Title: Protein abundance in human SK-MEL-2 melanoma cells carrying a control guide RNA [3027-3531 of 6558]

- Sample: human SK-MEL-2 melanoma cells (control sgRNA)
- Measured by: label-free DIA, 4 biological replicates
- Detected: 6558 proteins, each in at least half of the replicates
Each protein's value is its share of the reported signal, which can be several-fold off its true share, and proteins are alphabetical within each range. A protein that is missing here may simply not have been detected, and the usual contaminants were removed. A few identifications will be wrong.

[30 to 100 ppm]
Mitochondrial potassium channel ATP-binding subunit (ABCB8); Isobutyryl-CoA dehydrogenase, mitochondrial (ACAD8); Lysosomal acid phosphatase (ACP2); Adhesion G-protein coupled receptor G1 (ADGRG1); Protein argonaute-2 (AGO2); 1-acyl-sn-glycerol-3-phosphate acyltransferase epsilon (AGPAT5); A-kinase anchor protein 8 (AKAP8); Proline-rich AKT1 substrate 1 (AKT1S1); Anaphase-promoting complex subunit 7 (ANAPC7); Rabankyrin-5 (ANKFY1); AP-1 complex subunit sigma-2 (AP1S2).
Methylthioribulose-1-phosphate dehydratase (APIP); ADP-ribosylation factor-like protein 2-binding protein (ARL2BP); ADP-ribosylation factor-like protein 6-interacting protein 6 (ARL6IP6); Armadillo repeat-containing protein 8 (ARMC8); Armadillo repeat-containing X-linked protein 3 (ARMCX3); Damage-control phosphatase ARMT1 (ARMT1); Actin-related protein 2/3 complex subunit 1A (ARPC1A); Outer mitochondrial transmembrane helix translocase (ATAD1); All-trans retinoic acid-induced differentiation factor (ATRAID); Aurora kinase B (AURKB); Galactosylgalactosylxylosylprotein 3-beta-glucuronosyltransferase 3 (B3GAT3).
BAR/IMD domain-containing adapter protein 2-like 1 (BAIAP2L1); BCAS3 microtubule associated cell migration factor (BCAS3); Branched-chain-amino-acid aminotransferase, mitochondrial (BCAT2); B-cell CLL/lymphoma 7 protein family member B (BCL7B); BET1 homolog (BET1); BMP-2-inducible protein kinase (BMP2K); Golgi-resident adenosine 3',5'-bisphosphate 3'-phosphatase (BPNT2); TATA-binding protein-associated factor 172 (BTAF1); Uncharacterized protein C1orf198 (C1orf198); UPF0690 protein C1orf52 (C1orf52); Caspase-1 (CASP1).
Caveolae-associated protein 1 (CAVIN1); E3 ubiquitin-protein ligase CBL (CBL); E3 ubiquitin-protein ligase Hakai (CBLL1); Chromobox protein homolog 5 (CBX5); Chromobox protein homolog 8 (CBX8); Coiled-coil domain-containing protein 137 (CCDC137); Coiled-coil domain-containing protein 22 (CCDC22); G2/mitotic-specific cyclin-B1 (CCNB1); G1/S-specific cyclin-D1 (CCND1); Vacuolar fusion protein CCZ1 homolog B (CCZ1B/CCZ1); Cell division cycle protein 23 homolog (CDC23).
Cdc42 effector protein 4 (CDC42EP4); Cyclin-dependent kinase 4 (CDK4); Mitochondrial tRNA methylthiotransferase CDK5RAP1 (CDK5RAP1); CDK5 regulatory subunit-associated protein 3 (CDK5RAP3); Cyclin-dependent kinase 6 (CDK6); Threonylcarbamoyladenosine tRNA methylthiotransferase (CDKAL1); Cyclin-dependent kinase-like 5 (CDKL5/PRKD3/PRKD1); Centrosomal protein of 135 kDa (CEP135); Cyclic GMP-AMP synthase (CGAS); Chromatin assembly factor 1 subunit A (CHAF1A); Rab proteins geranylgeranyltransferase component A 2 (CHML).
Charged multivesicular body protein 3 (CHMP3); Cytosolic iron-sulfur assembly component 2A (CIAO2A); CDGSH iron-sulfur domain-containing protein 1 (CISD1); Citron Rho-interacting kinase (CIT); CLIP-associating protein 1 (CLASP1); Clavesin-2 (CLVS2); CCR4-NOT transcription complex subunit 7 (CNOT7); Conserved oligomeric Golgi complex subunit 1 (COG1); Coilin (COIL); COMM domain-containing protein 2 (COMMD2); COMM domain-containing protein 7 (COMMD7).
Coronin-7 (CORO7); Cytochrome c oxidase assembly protein COX16 homolog, mitochondrial (COX16); Probable serine carboxypeptidase CPVL (CPVL); Cleavage stimulation factor subunit 2 tau variant (CSTF2T); CTD nuclear envelope phosphatase 1 (CTDNEP1); Cathepsin Z (CTSZ); CTTNBP2 N-terminal-like protein (CTTNBP2NL); CWF19-like protein 1 (CWF19L1); Coxsackievirus and adenovirus receptor (CXADR); Cytochrome P450 20A1 (CYP20A1); Lipoamide acyltransferase component of branched-chain alpha-keto acid dehydrogenase complex, mitochondrial (DBT).
L-dopachrome tautomerase (DCT); DET1- and DDB1-associated protein 1 (DDA1); Probable ATP-dependent RNA helicase DDX28 (DDX28); Derlin-2 (DERL2); Dehydrogenase/reductase SDR family member 4 (DHRS4); ATP-dependent RNA helicase DHX33 (DHX33); DnaJ homolog subfamily C member 1 (DNAJC1); DnaJ homolog subfamily C member 10 (DNAJC10); Deoxyribonuclease-2-alpha (DNASE2); Dipeptidyl peptidase 2 (DPP7); Dihydropyrimidinase (DPYS/CRMP1/DPYSL3).
tRNA-dihydrouridine(47) synthase [NAD(P)(+)]-like (DUS3L); Dual specificity protein phosphatase 10 (DUSP10); Nondiscriminating glutamyl-tRNA synthetase EARS2, mitochondrial (EARS2); Polycomb protein EED (EED); Selenocysteine-specific elongation factor (EEFSEC); Egl nine homolog 1 (EGLN1); Elongin-A (ELOA); Elongator complex protein 2 (ELP2); Histone acetyltransferase p300 (EP300); Ephrin type-A receptor 2 (EPHA2); Epidermal growth factor receptor substrate 15 (EPS15).
Endoplasmic reticulum aminopeptidase 2 (ERAP2); General transcription and DNA repair factor IIH helicase/translocase subunit XPB (ERCC3); 3'-5' exoribonuclease 1 (ERI1); Exocyst complex component 4 (EXOC4); Exostosin-like 2 (EXTL2); Junctional adhesion molecule A (F11R); Fanconi anemia group D2 protein (FANCD2); F-box only protein 28 (FBXO28); FLYWCH family member 2 (FLYWCH2); Formin-1 (FMN1); Fibronectin type III domain-containing protein 3B (FNDC3B).
Protein farnesyltransferase/geranylgeranyltransferase type-1 subunit alpha (FNTA); Forkhead box protein K1 (FOXK1); Protein furry homolog-like (FRYL); Lysosomal alpha-glucosidase (GAA); GA-binding protein alpha chain (GABPA); Glutamyl-tRNA(Gln) amidotransferase subunit B, mitochondrial (GATB); Glutamate--cysteine ligase catalytic subunit (GCLC); Gem-associated protein 2 (GEMIN2); FAD-linked sulfhydryl oxidase ALR (GFER); Ribosome-releasing factor 2, mitochondrial (GFM2); DNA replication complex GINS protein SLD5 (GINS4).
Gap junction beta-1 protein (GJB1); Glomulin (GLMN); GDP-mannose 4,6 dehydratase (GMDS); Guanine nucleotide-binding protein G(i) subunit alpha-1 (GNAI1); Golgin subfamily B member 1 (GOLGB1); Golgi-associated PDZ and coiled-coil motif-containing protein (GOPC); GPALPP motifs-containing protein 1 (GPALPP1); Glycogen synthase kinase-3 alpha (GSK3A); General transcription factor 3C polypeptide 2 (GTF3C2); General transcription factor 3C polypeptide 5 (GTF3C5); HBS1-like protein (HBS1L).
Methyltransferase HEMK2 (HEMK2); Probable E3 ubiquitin-protein ligase HERC4 (HERC4); Hypoxia-inducible factor 1-alpha inhibitor (HIF1AN); Protein Hikeshi (HIKESHI); High mobility group nucleosome-binding domain-containing protein 4 (HMGN4); HMG domain-containing protein 3 (HMGXB3); Histamine N-methyltransferase (HNMT); HCLS1-binding protein 3 (HS1BP3); Heat shock factor protein 1 (HSF1); Putative heat shock protein HSP 90-beta 4 (HSP90AB4P); Heat shock 70 kDa protein 14 (HSPA14).
Protein HTATIP2 (HTATIP2); Insulin-like growth factor-binding protein 7 (IGFBP7); Interleukin-1 receptor accessory protein (IL1RAP); Inverted formin-2 (INF2); Phosphatidylinositol 3,4,5-trisphosphate 5-phosphatase 2 (INPPL1); Interferon regulatory factor 2-binding protein 2 (IRF2BP2); Influenza virus NS1A-binding protein (IVNS1ABP); Protein JTB (JTB); Lysine-specific demethylase 3B (KDM3B); Kinesin-like protein KIF13B (KIF13B); Kinesin-like protein KIF16B (KIF16B).
Kinesin-like protein KIF20A (KIF20A); Kinesin-like protein KIF22 (KIF22); Kinesin-like protein KIF23 (KIF23); Serine beta-lactamase-like protein LACTB, mitochondrial (LACTB); Laminin subunit beta-1 (LAMB1); La-related protein 7 (LARP7); Lysocardiolipin acyltransferase 1 (LCLAT1); Leptin receptor overlapping transcript-like 1 (LEPROTL1); VIP36-like protein (LMAN2L); Lipase maturation factor 2 (LMF2); Leucine-rich repeat flightless-interacting protein 2 (LRRFIP2).
Protein LTV1 homolog (LTV1); Leucine zipper protein 1 (LUZP1); Mitotic spindle assembly checkpoint protein MAD1 (MAD1L1); MAP7 domain-containing protein 1 (MAP7D1); MAP kinase-activated protein kinase 3 (MAPKAPK3); MAP/microtubule affinity-regulating kinase 3 (MARK3/MARK2); MAPK regulated corepressor interacting protein 2 (MCRIP2); NADP-dependent malic enzyme (ME1); Chromatin modification-related protein MEAF6 (MEAF6); Mediator of RNA polymerase II transcription subunit 15 (MED15); N(6)-adenosine-methyltransferase catalytic subunit METTL3 (METTL3).
Mitochondrial genome maintenance exonuclease 1 (MGME1); Multiple inositol polyphosphate phosphatase 1 (MINPP1); CDK-activating kinase assembly factor MAT1 (MNAT1); MOB kinase activator 1B (MOB1B/MOB1A); Adenylyltransferase and sulfurtransferase MOCS3 (MOCS3); Protein MON2 homolog (MON2); ATPase MORC2 (MORC2); Mannose-6-phosphate isomerase (MPI); MORF4 family-associated protein 1 (MRFAP1); Methylthioribose-1-phosphate isomerase (MRI1); Large ribosomal subunit protein uL2m (MRPL2).
Large ribosomal subunit protein bL35m (MRPL35); Large ribosomal subunit protein uL4m (MRPL4); Large ribosomal subunit protein mL48 (MRPL48); Large ribosomal subunit protein mL55 (MRPL55); Small ribosomal subunit protein bS21m (MRPS21); RNA-binding protein Musashi homolog 2 (MSI2); Translation initiation factor IF-2, mitochondrial (MTIF2); NEDD4-binding protein 1 (N4BP1); N-alpha-acetyltransferase 30 (NAA30); Nucleus accumbens-associated protein 1 (NACC1); NAD kinase 2, mitochondrial (NADK2).
Condensin-2 complex subunit G2 (NCAPG2); Nuclear cap-binding protein subunit 3 (NCBP3); Neurochondrin (NCDN); Nucleoporin NDC1 (NDC1); NADH dehydrogenase [ubiquinone] 1 alpha subcomplex subunit 12 (NDUFA12); NADH dehydrogenase [ubiquinone] 1 alpha subcomplex subunit 7 (NDUFA7); NADH dehydrogenase [ubiquinone] iron-sulfur protein 6, mitochondrial (NDUFS6); Negative elongation factor A (NELFA); Ribosome quality control complex subunit NEMF (NEMF); Neudesin (NENF); Nestin (NES).
NFATC2-interacting protein (NFATC2IP); Nuclear factor NF-kappa-B p105 subunit (NFKB1); NHS-like protein 1 (NHSL1); Neurolysin, mitochondrial (NLN); Polynucleotide 5'-hydroxyl-kinase NOL9 (NOL9); Neurogenic locus notch homolog protein 2 (NOTCH2); Histone-lysine N-methyltransferase, H3 lysine-36 specific (NSD1); Nucleolar and spindle-associated protein 1 (NUSAP1); NTF2-related export protein 2 (NXT2); ADP-ribose glycohydrolase OARD1 (OARD1); Centriole and centriolar satellite protein OFD1 (OFD1).
Origin recognition complex subunit 6 (ORC6); Oxysterol-binding protein-related protein 1 (OSBPL1A); Oxysterol-binding protein-related protein 3 (OSBPL3); 3-oxoacyl-[acyl-carrier-protein] synthase, mitochondrial (OXSM); Poly(A) polymerase alpha (PAPOLA); Presenilin-associated rhomboid-like protein, mitochondrial (PARL); Protein PAXX (PAXX); Phosphoenolpyruvate carboxykinase [GTP], mitochondrial (PCK2); Programmed cell death protein 2-like (PDCD2L); Peptide deformylase, mitochondrial (PDF); Protein disulfide-isomerase A5 (PDIA5).
Pyruvate dehydrogenase phosphatase regulatory subunit, mitochondrial (PDPR); Pyridoxal kinase (PDXK); PDZ domain-containing protein 11 (PDZD11); Peroxisomal membrane protein PEX13 (PEX13); Peroxisomal membrane protein PEX14 (PEX14); Phosphatidylinositol 4-phosphate 3-kinase C2 domain-containing subunit alpha (PIK3C2A); Phosphatidylinositol 3-kinase regulatory subunit alpha (PIK3R1); Phosphoinositide 3-kinase regulatory subunit 4 (PIK3R4); Tissue-type plasminogen activator (PLAT); 5'-3' exonuclease PLD3 (PLD3); Pleckstrin homology domain-containing family F member 1 (PLEKHF1).
Plastin-1 (PLS1); Phosphomannomutase 1 (PMM1); Protein O-glucosyltransferase 3 (POGLUT3); DNA polymerase alpha catalytic subunit (POLA1); DNA polymerase delta subunit 2 (POLD2); DNA polymerase delta subunit 3 (POLD3); DNA polymerase epsilon catalytic subunit A (POLE); DNA polymerase subunit gamma-1 (POLG); DNA-directed RNA polymerase I subunit RPA43 (POLR1F); DNA-directed RNA polymerase II subunit RPB11-a (POLR2J/POLR2J2/POLR2J3); DNA-directed RNA polymerase III subunit RPC7 (POLR3G).
DNA-directed RNA polymerase, mitochondrial (POLRMT); POU domain, class 3, transcription factor 2 (POU3F2); Peptidyl-prolyl cis-trans isomerase-like 4 (PPIL4); Inositol hexakisphosphate and diphosphoinositol-pentakisphosphate kinase 2 (PPIP5K2); RelA-associated inhibitor (PPP1R13L); Nuclear inhibitor of protein phosphatase 1 (PPP1R8); Serine/threonine-protein phosphatase 2A 56 kDa regulatory subunit epsilon isoform (PPP2R5E); Serine/threonine-protein phosphatase 4 regulatory subunit 1 (PPP4R1); Protein regulator of cytokinesis 1 (PRC1); Protein kinase C delta type (PRKCD); Mitochondrial ribonuclease P catalytic subunit (PRORP).
26S proteasome non-ATPase regulatory subunit 10 (PSMD10); Phosphatidylserine synthase 2 (PTDSS2); Prostaglandin E synthase 2 (PTGES2); Prostaglandin reductase 2 (PTGR2); Pseudouridine-5'-phosphatase (PUDP); Pseudouridylate synthase 1 homolog (PUS1); Paxillin (PXN); Queuine tRNA-ribosyltransferase accessory subunit 2 (QTRT2); Ras-related protein Rab-30 (RAB30); Rab3 GTPase-activating protein non-catalytic subunit (RAB3GAP2); Ras-related protein Rab-4A (RAB4A).
Ras-related protein Rab-6B (RAB6B); Rab-like protein 6 (RABL6); Ran-binding protein 10 (RANBP10); Ran-binding protein 9 (RANBP9); Probable arginine--tRNA ligase, mitochondrial (RARS2); Ras GTPase-activating protein 1 (RASA1); Ras GTPase-activating protein nGAP (RASAL2); Ras association domain-containing protein 8 (RASSF8); Retinoblastoma-associated protein (RB1); Ribosomal biogenesis factor (RBIS); RNA-binding protein 33 (RBM33).
RNA-binding protein 45 (RBM45); RNA-binding protein 5 (RBM5); RNA-binding protein 6 (RBM6); RCC1-like G exchanging factor-like protein (RCC1L); 2-iminobutanoate/2-iminopropanoate deaminase (RIDA); Required for meiotic nuclear division protein 1 homolog (RMND1); Ribonuclease H2 subunit B (RNASEH2B); E3 ubiquitin-protein ligase RNF25 (RNF25); RNA polymerase II-associated protein 1 (RPAP1); Regulation of nuclear pre-mRNA domain-containing protein 1A (RPRD1A); Ras-related GTP-binding protein C (RRAGC).
Protein RUFY3 (RUFY3/RUFY1); Protein S100-A16 (S100A16); Spindle assembly abnormal protein 6 homolog (SASS6); Protein strawberry notch homolog 1 (SBNO1); Retinoid-inducible serine carboxypeptidase (SCPEP1); Stromal cell-derived factor 2-like protein 1 (SDF2L1); Succinate dehydrogenase [ubiquinone] cytochrome b small subunit, mitochondrial (SDHD); Protein sel-1 homolog 1 (SEL1L); Sentrin-specific protease 3 (SENP3); Sphingosine-1-phosphate lyase 1 (SGPL1); Sphingosine-1-phosphate phosphatase 1 (SGPP1).
SHC-transforming protein 1 (SHC1); Tyrosine-protein phosphatase non-receptor type substrate 1 (SIRPA); Mitochondrial thiamine pyrophosphate carrier (SLC25A19); Long-chain fatty acid transport protein 1 (SLC27A1); High affinity cationic amino acid transporter 1 (SLC7A1); Mothers against decapentaplegic homolog 2 (SMAD2); Stromal membrane-associated protein 2 (SMAP2); E3 ubiquitin-protein ligase SMURF1 (SMURF1); Protein-lysine N-trimethyltransferase SMYD5 (SMYD5); SNARE-associated protein Snapin (SNAPIN); Nuclear autoantigen Sp-100 (SP100).
Kinetochore protein Spc24 (SPC24); Cytospin-B (SPECC1); Cytospin-A (SPECC1L); Serine palmitoyltransferase 1 (SPTLC1); SLIT-ROBO Rho GTPase-activating protein 2 (SRGAP2); Cohesin subunit SA-2 (STAG2); Signal transducing adapter molecule 2 (STAM2); Stromal interaction molecule 1 (STIM1); Serine/threonine-protein kinase 26 (STK26); Serine/threonine-protein kinase 38-like (STK38L); Striatin-interacting protein 1 (STRIP1).
Striatin-3 (STRN3); Syntaxin-5 (STX5); Syntaxin-6 (STX6); SURP and G-patch domain-containing protein 1 (SUGP1); Transcription elongation factor SPT6 (SUPT6H); Nesprin-2 (SYNE2); Synemin (SYNM); SUZ RNA-binding domain-containing (SZRD1); Translational activator of cytochrome c oxidase 1 (TACO1); Antigen peptide transporter 2 (TAP2); TBC1 domain family member 17 (TBC1D17).
TBC1 domain family member 23 (TBC1D23); Tubulin-specific chaperone C (TBCC); TATA-box-binding protein (TBP); Transcription elongation factor A protein-like 3 (TCEAL3); Telomere length regulation protein TEL2 homolog (TELO2); THO complex subunit 5 (THOC5); THO complex subunit 6 (THOC6); Transducin-like enhancer protein 3 (TLE3); Transmembrane protein 192 (TMEM192); Transmembrane protein 201 (TMEM201); Cell cycle control protein 50A (TMEM30A).
Transmembrane and ubiquitin-like domain-containing protein 1 (TMUB1); Mitochondrial import receptor subunit TOM22 homolog (TOMM22); Translocating chain-associated membrane protein 2 (TRAM2); Trafficking protein particle complex subunit 5 (TRAPPC5); Tripartite motif-containing protein 2 (TRIM2); Tripartite motif-containing protein 26 (TRIM26); Zinc finger protein RFP (TRIM27); tRNA (guanine(27)-N(2))-dimethyltransferase (TRMT1L); TSC22 domain family protein 4 (TSC22D4); Pre-rRNA-processing protein TSR2 homolog (TSR2); Tetratricopeptide repeat protein 27 (TTC27).
Thioredoxin domain-containing protein 9 (TXNDC9); UDP-N-acetylhexosamine pyrophosphorylase-like protein 1 (UAP1L1); Ubiquitin-conjugating enzyme E2 B (UBE2B); Ubiquitin-conjugating enzyme E2 J1 (UBE2J1); (E3-independent) E2 ubiquitin-conjugating enzyme (UBE2O); Ubiquitin-conjugating enzyme E2 Q1 (UBE2Q1); Ubiquitin domain-containing protein UBFD1 (UBFD1); Ubiquitin-like protein 7 (UBL7); Ubiquilin-1 (UBQLN1); Ubiquilin-4 (UBQLN4); Ubiquitin-conjugating enzyme E2 variant 3 (UEVLD).
Ufm1-specific protease 2 (UFSP2); Protein unc-119 homolog B (UNC119B); Ubiquinol-cytochrome c reductase complex assembly factor 2 (UQCC2); Nucleolar pre-ribosomal-associated protein 1 (URB1); Unhealthy ribosome biogenesis protein 2 homolog (URB2); Ubiquitin carboxyl-terminal hydrolase 15 (USP15); Ubiquitin carboxyl-terminal hydrolase 48 (USP48); Ubiquitin carboxyl-terminal hydrolase 8 (USP8); Utrophin (UTRN); Vitamin K epoxide reductase complex subunit 1-like protein 1 (VKORC1L1); Vacuolar protein sorting-associated protein 18 homolog (VPS18).
Vam6/Vps39-like protein (VPS39); Vacuolar protein sorting-associated protein 45 (VPS45); WASH complex subunit 3 (WASHC3); WASH complex subunit 4 (WASHC4); WD repeat-containing protein 48 (WDR48); WD repeat-containing protein 75 (WDR75); ATPase WRNIP1 (WRNIP1); Pre-mRNA-splicing regulator WTAP (WTAP); Exportin-4 (XPO4); DNA repair protein XRCC1 (XRCC1); Transcriptional coactivator YAP1 (YAP1).
Tyrosine--tRNA ligase, mitochondrial (YARS2); YTH domain-containing family protein 1 (YTHDF1); Transcriptional repressor protein YY1 (YY1); Zinc finger CCCH domain-containing protein 4 (ZC3H4); Zinc finger CCCH domain-containing protein 7B (ZC3H7B); Zinc finger protein-like 1 (ZFPL1); Zinc finger protein 24 (ZNF24); Zinc finger ZZ-type and EF-hand domain-containing protein 1 (ZZEF1).

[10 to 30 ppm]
Acyl-CoA-binding domain-containing protein 5 (ACBD5); Tartrate-resistant acid phosphatase type 5 (ACP5); ADP-dependent glucokinase (ADPGK); 1-acyl-sn-glycerol-3-phosphate acyltransferase alpha (AGPAT1); A-kinase anchor protein 1, mitochondrial (AKAP1); E3 ubiquitin-protein ligase AMFR (AMFR); DCC-interacting protein 13-beta (APPL2); E3 ubiquitin-protein ligase ARIH2 (ARIH2); Serine-protein kinase ATM (ATM); V-type proton ATPase 116 kDa subunit a 4 (ATP6V0A4); Ataxin-7-like protein 3B (ATXN7L3B); Aurora kinase A (AURKA); Serine/threonine-protein kinase BRSK2 (BRSK2); UPF0235 protein C15orf40 (C15orf40); Calretinin (CALB2); CDKN2A-interacting protein (CDKN2AIP); Major centromere autoantigen B (CENPB); Dual specificity protein kinase CLK3 (CLK3).
CCR4-NOT transcription complex subunit 3 (CNOT3); Protein canopy homolog 4 (CNPY4); Collagen alpha-1(XII) chain (COL12A1); Carboxypeptidase D (CPD); Cytoplasmic polyadenylation element-binding protein 2 (CPEB2/CPEB3); Cytoplasmic polyadenylation element-binding protein 4 (CPEB4); Cancer/testis antigen family 45 member A8 (CT45A8/CT45A9/CT45A2); NADH-cytochrome b5 reductase 2 (CYB5R2); Protein C-mannosyl-transferase DPY19L1 (DPY19L1); Enoyl-CoA delta isomerase 2 (ECI2); Plasma alpha-L-fucosidase (FUCA2); N-acetylgalactosaminyltransferase 7 (GALNT7); Gem-associated protein 6 (GEMIN6); Golgi phosphoprotein 3 (GOLPH3); General transcription factor IIH subunit 4 (GTF2H4); Holliday junction recognition protein (HJURP); Inhibitor of nuclear factor kappa-B kinase subunit beta (IKBKB); Importin-8 (IPO8).
Iron-sulfur cluster assembly enzyme ISCU (ISCU); Voltage-gated potassium channel subunit beta-2 (KCNAB2); Lysine-specific demethylase 2A (KDM2A); Kinesin-like protein KIFC1 (KIFC1); Ragulator complex protein LAMTOR3 (LAMTOR3); E3 ubiquitin-protein ligase MARCHF5 (MARCHF5); Magnesium-dependent phosphatase 1 (MDP1); Protein ENL (MLLT1); Multiple myeloma tumor-associated protein 2 (MMTAG2); M-phase phosphoprotein 6 (MPHOSPH6); Large ribosomal subunit protein mL51 (MRPL51); Unconventional myosin-XIX (MYO19); Probable N-acetyltransferase 14 (NAT14); NCK-interacting protein with SH3 domain (NCKIPSD); Serine/threonine-protein kinase Nek7 (NEK7); Nucleoside diphosphate kinase 6 (NME6); N-myc-interactor (NMI); Nucleolar protein 3 (NOL3).
Nucleolar protein 8 (NOL8); Nuclear receptor-binding protein (NRBP1); Acyl-coenzyme A diphosphatase NUDT19 (NUDT19); Origin recognition complex subunit 1 (ORC1); PRKC apoptosis WT1 regulator protein (PAWR); Phospholipase B-like 1 (PLBD1); Protein O-glucosyltransferase 1 (POGLUT1); Protein phosphatase 1B (PPM1B/PPM1A); Phosphoribosyl pyrophosphate synthase-associated protein 1 (PRPSAP1); Focal adhesion kinase 1 (PTK2); Tyrosine-protein phosphatase non-receptor type 12 (PTPN12); Pseudouridylate synthase 7 homolog (PUS7); Uncharacterized protein FLJ45252 (Q6ZSR9); RNA-binding motif, single-stranded-interacting protein 2 (RBMS2); Retinol dehydrogenase 13 (RDH13); Man(5)GlcNAc(2)-PP-dolichol translocation protein RFT1 (RFT1); RanBP2-like and GRIP domain-containing protein 3 (RGPD3/RGPD4); Ribonuclease H2 subunit C (RNASEH2C).
Probable ribosome biogenesis protein RLP24 (RSL24D1); RWD domain-containing protein 4 (RWDD4); Actin-histidine N-methyltransferase (SETD3); Solute carrier family 25 member 32 (SLC25A32); Equilibrative nucleoside transporter 1 (SLC29A1); Mothers against decapentaplegic homolog 4 (SMAD4); Nonsense-mediated mRNA decay factor SMG9 (SMG9); Sorting nexin-24 (SNX24); Starch-binding domain-containing protein 1 (STBD1); Syntaxin-10 (STX10); SUN domain-containing protein 1 (SUN1); RISC-loading complex subunit TARBP2 (TARBP2); TBC1 domain family member 10A (TBC1D10A); Thrombospondin-1 (THBS1); Acyl-coenzyme A thioesterase THEM4 (THEM4); Mitochondrial import inner membrane translocase subunit Tim9 (TIMM9); Triokinase/FMN cyclase (TKFC); Trimeric intracellular cation channel type B (TMEM38B).
Tensin-2 (TNS2/TNS3); E3 ubiquitin-protein ligase TRIM32 (TRIM32); Pseudouridylate synthase TRUB2, mitochondrial (TRUB2); Ubiquitin-associated and SH3 domain-containing protein B (UBASH3B); Vacuolar protein sorting-associated protein 33B (VPS33B); Vesicle transport through interaction with t-SNAREs homolog 1B (VTI1B); WD repeat domain phosphoinositide-interacting protein 1 (WIPI1); Protein YIPF6 (YIPF6); Zinc finger C3HC-type protein 1 (ZC3HC1); Zinc finger protein 706 (ZNF706); Centromere/kinetochore protein zw10 homolog (ZW10).